## Translational activator (RHTO_04928) in Rhodotorula toruloides

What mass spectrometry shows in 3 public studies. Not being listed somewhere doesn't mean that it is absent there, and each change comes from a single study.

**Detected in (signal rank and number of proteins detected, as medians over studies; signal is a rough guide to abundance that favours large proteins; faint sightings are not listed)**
- cultured cells: #1200 of 2800 (3 studies, 530 to 2000)

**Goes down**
- 120 h stationary phase vs 48 h exponential phase, in Rhodotorula toruloides cells grown on xylose in batch bioreactors: 2.5× (n=3)
- 168 h late stationary phase vs 48 h exponential phase, in Rhodotorula toruloides cells grown on xylose in batch bioreactors: 2.4× (n=3)